# CCT5, T-complex protein 1 subunit epsilon, Candida albicans

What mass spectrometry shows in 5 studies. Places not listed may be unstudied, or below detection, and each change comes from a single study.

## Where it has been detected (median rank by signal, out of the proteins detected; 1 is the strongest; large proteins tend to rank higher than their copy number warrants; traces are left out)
* cultured cells | rank 310 of 3600 (3 studies, 230 to 680)
* bone marrow-derived macrophages (Mus musculus with Candida albicans) | rank 1600 of 9300 (1 study)

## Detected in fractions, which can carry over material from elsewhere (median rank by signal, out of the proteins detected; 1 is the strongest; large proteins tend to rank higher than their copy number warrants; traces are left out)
* cultured cells, mitochondria | rank 600 of 2000 (1 study)